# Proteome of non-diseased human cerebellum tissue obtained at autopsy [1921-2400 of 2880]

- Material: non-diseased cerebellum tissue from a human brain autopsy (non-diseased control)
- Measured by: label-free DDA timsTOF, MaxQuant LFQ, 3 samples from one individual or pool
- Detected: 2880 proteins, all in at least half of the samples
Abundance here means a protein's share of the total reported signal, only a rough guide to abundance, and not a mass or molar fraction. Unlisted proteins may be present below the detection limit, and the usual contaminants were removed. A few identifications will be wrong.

1921. RPL12 [39 ppm]
1922. ANXA4 [39 ppm]
1923. GTPBP1 [39 ppm]
1924. CLIP1 [39 ppm]
1925. RPL9 [39 ppm]
1926. CTNNA3 [39 ppm]
1927. HAPLN1 [39 ppm]
1928. RPL32 [39 ppm, detected in 2 of 3]
1929. EPHX2 [39 ppm]
1930. EIF2B2 [39 ppm]
1931. DNAJC11 [39 ppm]
1932. CCDC136 [39 ppm]
1933. MAP4 [39 ppm]
1934. GLRX3 [39 ppm]
1935. ANO6 [39 ppm]
1936. SPARC [39 ppm]
1937. PMPCA [39 ppm]
1938. LAMTOR5 [38 ppm, detected in 2 of 3]
1939. ACBD7 [38 ppm]
1940. MICAL3 [38 ppm]
1941. CACNB4 [38 ppm]
1942. PGM3 [38 ppm]
1943. SNRPA [38 ppm, detected in 2 of 3]
1944. EIF2S1 [38 ppm]
1945. SFXN5 [38 ppm]
1946. CASKIN1 [38 ppm]
1947. NLGN4X/NLGN4Y [38 ppm]
1948. PPP2R5B [38 ppm]
1949. CSNK1A1 [38 ppm, detected in 2 of 3]
1950. LZTFL1 [38 ppm]
1951. SHANK1 [38 ppm]
1952. SNRPD2 [38 ppm]
1953. EDF1 [38 ppm, detected in 2 of 3]
1954. IMPDH2 [38 ppm]
1955. FARSB [38 ppm]
1956. SSR4 [38 ppm]
1957. SLC25A24 [38 ppm]
1958. EPRS1 [38 ppm]
1959. PPP2R2D [38 ppm]
1960. EIF3M [38 ppm]
1961. RPL3 [38 ppm, detected in 2 of 3]
1962. REEP6 [38 ppm]
1963. DDX1 [38 ppm]
1964. OSBPL8 [37 ppm]
1965. COA6 [37 ppm]
1966. CLASP1 [37 ppm]
1967. C2CD5 [37 ppm]
1968. MCEE [37 ppm]
1969. MPP1 [37 ppm]
1970. PMVK [37 ppm]
1971. RAB24 [37 ppm]
1972. GSK3B [37 ppm]
1973. CBR4 [37 ppm]
1974. GBA2 [37 ppm]
1975. GBE1 [37 ppm]
1976. COX20 [37 ppm]
1977. SF3A2 [37 ppm]
1978. IGSF9B [37 ppm]
1979. IVD [37 ppm]
1980. EIF3I [37 ppm]
1981. DDHD2 [37 ppm]
1982. PRXL2B [37 ppm]
1983. ADGRL3 [37 ppm]
1984. USP7 [37 ppm]
1985. S100A16 [37 ppm]
1986. DNAJC12 [37 ppm]
1987. TFRC [36 ppm]
1988. TMED7 [36 ppm]
1989. CDKN1B [36 ppm]
1990. FGB [36 ppm]
1991. DNAJB2 [36 ppm]
1992. HIP1R [36 ppm]
1993. RAB22A [36 ppm]
1994. SEPHS1 [36 ppm]
1995. BDH2 [36 ppm]
1996. ASMTL [36 ppm]
1997. DGKE [36 ppm, detected in 2 of 3]
1998. CYRIA [36 ppm]
1999. EFR3B [36 ppm]
2000. ARL1 [36 ppm]
2001. CTNNA1 [36 ppm]
2002. EEF1D [36 ppm]
2003. UBE3C [36 ppm, detected in 2 of 3]
2004. EPS15 [35 ppm]
2005. NUDT16 [35 ppm]
2006. BCAS3 [35 ppm]
2007. USP15 [35 ppm]
2008. GRID1 [35 ppm]
2009. NUDCD3 [35 ppm]
2010. STX6 [35 ppm, detected in 2 of 3]
2011. PRMT5 [35 ppm]
2012. CSNK1G3/CSNK1G2/CSNK1G1 [35 ppm]
2013. RPS6KA3 [35 ppm]
2014. RAB9B [35 ppm]
2015. ABLIM3 [35 ppm]
2016. ABLIM2 [35 ppm]
2017. ISYNA1 [35 ppm]
2018. ARMT1 [35 ppm]
2019. STRADA [35 ppm]
2020. MRGPRF [35 ppm, detected in 2 of 3]
2021. AP3M1 [35 ppm]
2022. MT-CO1 [35 ppm]
2023. MGARP [35 ppm]
2024. HNRNPH1 [35 ppm]
2025. C4B [35 ppm]
2026. PTPRS [35 ppm]
2027. RPL27 [35 ppm]
2028. EMC3 [35 ppm]
2029. DAGLA [35 ppm]
2030. CALU [35 ppm]
2031. ATAT1 [35 ppm]
2032. ALDH16A1 [34 ppm]
2033. GSPT1 [34 ppm]
2034. TIMM44 [34 ppm]
2035. MPC1 [34 ppm]
2036. CAST [34 ppm]
2037. RAB12 [34 ppm]
2038. USP47 [34 ppm]
2039. ITGA7 [34 ppm]
2040. NANS [34 ppm]
2041. APEX1 [34 ppm]
2042. OAT [34 ppm]
2043. PDZK1/PDZK1P1 [34 ppm]
2044. EMC2 [34 ppm]
2045. NENF [34 ppm]
2046. B2M [34 ppm]
2047. RAB3GAP1 [34 ppm]
2048. PRKCE [34 ppm]
2049. RBM8A [34 ppm]
2050. ME1 [34 ppm]
2051. NUP62 [34 ppm]
2052. GORASP2 [34 ppm]
2053. EXOC8 [34 ppm]
2054. APOL2 [34 ppm]
2055. CD99 [34 ppm]
2056. CRABP1 [34 ppm]
2057. UBE2D3/UBE2D2 [34 ppm, detected in 2 of 3]
2058. GSTZ1 [34 ppm]
2059. ISOC1 [34 ppm]
2060. KPNA3 [34 ppm]
2061. ADO [34 ppm, detected in 2 of 3]
2062. EPHB3 [34 ppm]
2063. MEAK7 [34 ppm]
2064. CACNA1A [33 ppm]
2065. NPC1 [33 ppm, detected in 2 of 3]
2066. AHNAK2 [33 ppm]
2067. CELF2 [33 ppm]
2068. SPATA20 [33 ppm]
2069. MTMR1 [33 ppm]
2070. GAPVD1 [33 ppm]
2071. EXOC2 [33 ppm]
2072. NIT2 [33 ppm]
2073. GABARAP [33 ppm, detected in 2 of 3]
2074. FGF1 [33 ppm]
2075. TMED4 [33 ppm]
2076. MICU3 [33 ppm]
2077. PIP4K2C [33 ppm]
2078. APIP [33 ppm]
2079. ARL2 [33 ppm]
2080. PAG1 [33 ppm]
2081. TIAL1 [33 ppm]
2082. FIBP [33 ppm]
2083. PSD2 [33 ppm, detected in 2 of 3]
2084. PSMD10 [33 ppm]
2085. MACROH2A1 [33 ppm]
2086. SETD7 [32 ppm]
2087. PDPK1/PDPK2P [32 ppm]
2088. CMBL [32 ppm]
2089. EIF3L [32 ppm]
2090. ARHGEF2 [32 ppm]
2091. DHX9 [32 ppm]
2092. EIF4G2 [32 ppm]
2093. TMLHE [32 ppm]
2094. RPL10A [32 ppm]
2095. TK2 [32 ppm]
2096. OGT [32 ppm]
2097. IGBP1 [32 ppm]
2098. DIP2C [32 ppm]
2099. GIT2 [32 ppm]
2100. AGAP1 [32 ppm]
2101. UBA5 [32 ppm]
2102. GET1 [31 ppm]
2103. NCK2 [31 ppm]
2104. ATAD1 [31 ppm]
2105. SRR [31 ppm]
2106. NUP155 [31 ppm]
2107. STK24 [31 ppm]
2108. DARS2 [31 ppm]
2109. EPHB1 [31 ppm]
2110. GRK5 [31 ppm]
2111. EIF3J [31 ppm]
2112. KAZN [31 ppm]
2113. PPFIA1 [31 ppm]
2114. RPS19 [31 ppm]
2115. SELENOM [31 ppm]
2116. NOVA1 [31 ppm]
2117. GRM1 [31 ppm]
2118. WDFY1 [31 ppm]
2119. FAM234A [31 ppm]
2120. CARS2 [31 ppm]
2121. SNRNP70 [31 ppm]
2122. HOGA1 [31 ppm]
2123. CA14 [31 ppm]
2124. DCLK2 [31 ppm]
2125. LSM1 [30 ppm]
2126. RPL23 [30 ppm]
2127. ASL [30 ppm]
2128. CC2D1A [30 ppm]
2129. ADAM23 [30 ppm, detected in 2 of 3]
2130. EPPK1 [30 ppm]
2131. WDR45B [30 ppm]
2132. WDR13 [30 ppm]
2133. IGSF1 [30 ppm]
2134. SET/SETSIP [30 ppm, detected in 2 of 3]
2135. CSDE1 [30 ppm]
2136. SFPQ [30 ppm]
2137. WFS1 [30 ppm]
2138. PPP6R2 [30 ppm]
2139. QKI [30 ppm]
2140. RIC8A [30 ppm]
2141. SHMT1 [30 ppm]
2142. STUM [30 ppm, detected in 2 of 3]
2143. EXOC3 [30 ppm]
2144. PPFIA4 [30 ppm]
2145. BRSK1 [30 ppm]
2146. SNX17 [30 ppm]
2147. IRGQ [30 ppm]
2148. GRIPAP1 [30 ppm]
2149. OXSR1 [29 ppm]
2150. TOM1L2 [29 ppm]
2151. ASS1 [29 ppm]
2152. TTC9C [29 ppm, detected in 2 of 3]
2153. PDE6D [29 ppm]
2154. MDGA1 [29 ppm]
2155. DLG3 [29 ppm]
2156. PHAF1 [29 ppm]
2157. CDC42BPB [29 ppm]
2158. SUOX [29 ppm]
2159. CA3 [29 ppm, detected in 2 of 3]
2160. SCG3 [29 ppm]
2161. TMEM43 [29 ppm]
2162. LMAN1 [29 ppm]
2163. GLG1 [29 ppm]
2164. FGF12/FGF13/FGF14 [29 ppm]
2165. ARPIN [29 ppm]
2166. HEXB [29 ppm]
2167. SH2B1 [29 ppm, detected in 2 of 3]
2168. ACAD9 [29 ppm]
2169. GAA [29 ppm]
2170. ABR [29 ppm]
2171. ADGRL1 [29 ppm]
2172. MLYCD [28 ppm]
2173. PALS2 [28 ppm]
2174. EMC1 [28 ppm]
2175. CLSTN1 [28 ppm]
2176. DPM1 [28 ppm]
2177. VPS50 [28 ppm]
2178. SRGAP3 [28 ppm]
2179. APBB1 [28 ppm]
2180. AGPAT5 [28 ppm]
2181. B4GAT1 [28 ppm, detected in 2 of 3]
2182. SMAD4 [28 ppm]
2183. HCCS [28 ppm, detected in 2 of 3]
2184. PDK2 [28 ppm]
2185. DAZAP1 [28 ppm, detected in 2 of 3]
2186. TBCD [28 ppm]
2187. BSDC1 [28 ppm]
2188. SMAP1 [28 ppm]
2189. FHIT [28 ppm]
2190. PPP1R12A [28 ppm]
2191. NAPEPLD [28 ppm, detected in 2 of 3]
2192. RAP1GAP [28 ppm]
2193. GRID2IP [28 ppm]
2194. ERP44 [28 ppm]
2195. CHM [28 ppm]
2196. SORL1 [28 ppm]
2197. SLC25A23 [28 ppm, detected in 2 of 3]
2198. SLC12A2 [28 ppm]
2199. ACOX3 [28 ppm]
2200. FSD1L [28 ppm]
2201. GMPR2 [28 ppm]
2202. CUL2 [27 ppm]
2203. CHTOP [27 ppm]
2204. MTX3 [27 ppm]
2205. TBC1D10B [27 ppm]
2206. ADRM1 [27 ppm, detected in 2 of 3]
2207. MTMR2 [27 ppm]
2208. M6PR [27 ppm, detected in 2 of 3]
2209. TIMM10 [27 ppm, detected in 2 of 3]
2210. ARHGAP23 [27 ppm, detected in 2 of 3]
2211. NT5C2 [27 ppm]
2212. VPS52 [27 ppm]
2213. RPS11 [27 ppm]
2214. UCHL5 [27 ppm]
2215. OSBPL1A [27 ppm]
2216. C2CD2L [27 ppm]
2217. ELOB [27 ppm]
2218. UBFD1 [27 ppm, detected in 2 of 3]
2219. LRSAM1 [27 ppm]
2220. NEO1 [27 ppm]
2221. ARMC10 [27 ppm]
2222. RPS2 [27 ppm]
2223. C6orf136 [27 ppm]
2224. SGTB [27 ppm]
2225. RPIA [27 ppm]
2226. VPS28 [27 ppm]
2227. MAP4K4 [27 ppm]
2228. DPP7 [27 ppm]
2229. EIF4G1 [27 ppm]
2230. SELENOT [27 ppm, detected in 2 of 3]
2231. GCA [26 ppm]
2232. ASPA [26 ppm]
2233. GRIA3 [26 ppm]
2234. SRC [26 ppm]
2235. BPNT2 [26 ppm, detected in 2 of 3]
2236. NMT2 [26 ppm]
2237. ACP2 [26 ppm]
2238. RBBP9 [26 ppm]
2239. CRYZL1 [26 ppm]
2240. ARFGEF2 [26 ppm]
2241. EIF3H [26 ppm]
2242. HNRNPH3 [26 ppm]
2243. MLEC [26 ppm, detected in 2 of 3]
2244. VAMP7 [26 ppm]
2245. EPN2 [26 ppm]
2246. ATG7 [26 ppm]
2247. SF3B4 [26 ppm]
2248. PPIL3 [26 ppm]
2249. QNG1 [26 ppm]
2250. CMTM4 [26 ppm, detected in 2 of 3]
2251. PBDC1 [26 ppm]
2252. S100A9 [26 ppm, detected in 2 of 3]
2253. MFSD10 [26 ppm, detected in 2 of 3]
2254. HBS1L [25 ppm]
2255. NUBP2 [25 ppm, detected in 2 of 3]
2256. PSMD9 [25 ppm]
2257. SARNP [25 ppm, detected in 2 of 3]
2258. REEP2 [25 ppm]
2259. KPNA4 [25 ppm]
2260. EGFR [25 ppm]
2261. RHOG [25 ppm]
2262. MBOAT7 [25 ppm, detected in 2 of 3]
2263. BMERB1 [25 ppm]
2264. RPL13 [25 ppm]
2265. CLCN4 [25 ppm]
2266. COPZ1 [25 ppm, detected in 2 of 3]
2267. EPS8 [25 ppm]
2268. ITGB5 [25 ppm, detected in 2 of 3]
2269. SLC24A2 [25 ppm, detected in 2 of 3]
2270. CORO2A [25 ppm]
2271. JUP [25 ppm]
2272. TARDBP [25 ppm]
2273. OXSM [25 ppm]
2274. HNRNPA3 [25 ppm]
2275. PNPLA6 [25 ppm]
2276. TNPO3 [25 ppm]
2277. RPL7A [25 ppm]
2278. RFTN1 [25 ppm]
2279. TMEM38A [24 ppm]
2280. CAMLG [24 ppm]
2281. LXN [24 ppm, detected in 2 of 3]
2282. NT5DC3 [24 ppm]
2283. MAP2K6 [24 ppm]
2284. CPNE2 [24 ppm]
2285. LYPLA2 [24 ppm]
2286. OPALIN [24 ppm]
2287. ADCY1 [24 ppm]
2288. UBA6 [24 ppm]
2289. DAAM1 [24 ppm]
2290. PSMB8 [24 ppm]
2291. DDI2 [24 ppm]
2292. NCOA7 [24 ppm]
2293. NUP205 [24 ppm]
2294. IPCEF1 [24 ppm]
2295. FBXO3 [24 ppm]
2296. ADCY2 [24 ppm]
2297. BCAM [24 ppm]
2298. CLCC1 [24 ppm, detected in 2 of 3]
2299. LGI2 [24 ppm]
2300. ELAVL1 [24 ppm]
2301. AASDHPPT [24 ppm]
2302. BCKDHB [24 ppm, detected in 2 of 3]
2303. GCLM [24 ppm]
2304. ABCE1 [23 ppm]
2305. DUSP3 [23 ppm, detected in 2 of 3]
2306. CSNK1E/CSNK1D [23 ppm]
2307. BRCC3 [23 ppm]
2308. MPZL1 [23 ppm]
2309. KARS1 [23 ppm]
2310. CCDC51 [23 ppm]
2311. RPA3 [23 ppm, detected in 2 of 3]
2312. CHMP2A [23 ppm]
2313. TPR [23 ppm]
2314. PTPRA [23 ppm]
2315. DNAJA3 [23 ppm]
2316. CNKSR2 [23 ppm]
2317. SEL1L [23 ppm]
2318. FAM114A2 [23 ppm]
2319. MSRB2 [23 ppm]
2320. MAP7D2 [23 ppm, detected in 2 of 3]
2321. FAM3C [23 ppm]
2322. RPL19 [23 ppm]
2323. RPS3A [23 ppm]
2324. CSK [23 ppm]
2325. PIK3C3 [23 ppm]
2326. VAMP1 [23 ppm]
2327. UBE4A [23 ppm, detected in 2 of 3]
2328. PRKAG1 [23 ppm]
2329. NAPRT [23 ppm]
2330. F8A1 [23 ppm]
2331. CAMSAP3 [23 ppm]
2332. PLD3 [23 ppm]
2333. MIX23 [23 ppm]
2334. KCND3 [23 ppm]
2335. EFR3A [23 ppm]
2336. PIPOX [22 ppm, detected in 2 of 3]
2337. POLR2I [22 ppm]
2338. SF1 [22 ppm, detected in 2 of 3]
2339. SCFD1 [22 ppm]
2340. TBC1D15 [22 ppm]
2341. SLC7A11 [22 ppm]
2342. EIF3G [22 ppm, detected in 2 of 3]
2343. STAT1 [22 ppm]
2344. TMEM11 [22 ppm, detected in 2 of 3]
2345. FMN2 [22 ppm]
2346. CSNK2A2 [22 ppm]
2347. ANLN [22 ppm]
2348. STAT3 [22 ppm]
2349. SYNJ2BP [22 ppm]
2350. HNRNPDL [22 ppm]
2351. PPM1E [22 ppm]
2352. EIPR1 [22 ppm]
2353. BOLA2 [22 ppm, detected in 2 of 3]
2354. ARFGAP2 [22 ppm]
2355. VPS16 [22 ppm]
2356. STS [22 ppm, detected in 2 of 3]
2357. RPL21 [22 ppm]
2358. STMN3 [22 ppm]
2359. SLC25A10 [22 ppm, detected in 2 of 3]
2360. DHRS11 [22 ppm]
2361. SPR [22 ppm]
2362. P2RX7 [22 ppm]
2363. ACSBG1 [22 ppm]
2364. A1BG [22 ppm]
2365. FNTA [22 ppm]
2366. VTI1B [21 ppm, detected in 2 of 3]
2367. NTRK2 [21 ppm, detected in 2 of 3]
2368. TSPAN9 [21 ppm, detected in 2 of 3]
2369. ANKMY2 [21 ppm]
2370. DGKZ [21 ppm]
2371. OPLAH [21 ppm]
2372. SIRT5 [21 ppm]
2373. MYL6B [21 ppm, detected in 2 of 3]
2374. MCF2L [21 ppm]
2375. GET4 [21 ppm, detected in 2 of 3]
2376. MPV17 [21 ppm]
2377. HBZ [21 ppm]
2378. TRAPPC3 [21 ppm, detected in 2 of 3]
2379. GOLT1B [21 ppm, detected in 2 of 3]
2380. RPL4 [21 ppm]
2381. PIK3R1 [21 ppm]
2382. DCAF7 [21 ppm, detected in 2 of 3]
2383. CALCRL [21 ppm, detected in 2 of 3]
2384. GPSM1 [21 ppm, detected in 2 of 3]
2385. SARS2 [21 ppm]
2386. PDLIM5 [21 ppm]
2387. AMT [21 ppm]
2388. MMGT1 [21 ppm, detected in 2 of 3]
2389. STK38L [21 ppm]
2390. ANTXR1 [21 ppm]
2391. MT-ND4 [21 ppm]
2392. KPNA6 [21 ppm]
2393. UBQLN1 [21 ppm, detected in 2 of 3]
2394. PIN4 [21 ppm]
2395. SCD5 [21 ppm]
2396. EEF1E1 [21 ppm]
2397. NF1 [21 ppm]
2398. MTFR1L [21 ppm, detected in 2 of 3]
2399. NDEL1 [21 ppm]
2400. ABHD14B [21 ppm, detected in 2 of 3]